**malK (Maltose/maltodextrin import ATP-binding protein MalK) in Vibrio cholerae**

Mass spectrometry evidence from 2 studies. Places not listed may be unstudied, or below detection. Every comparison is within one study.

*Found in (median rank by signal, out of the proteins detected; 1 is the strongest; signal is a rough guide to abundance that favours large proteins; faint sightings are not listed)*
• cultured cells	no. 360 of 2200 (1 study)

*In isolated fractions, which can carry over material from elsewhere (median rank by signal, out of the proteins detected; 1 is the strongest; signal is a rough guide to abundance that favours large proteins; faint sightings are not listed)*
• cultured cells, membranes	no. 300 of 1700 (1 study)

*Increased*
• luxO and hapR double knockout vs luxO knockout [Vibrio cholerae cells]: 1.3-fold (n=4)

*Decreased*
• rpoN knockout vs wild type [Vibrio cholerae cells]: 1.4-fold (n=4)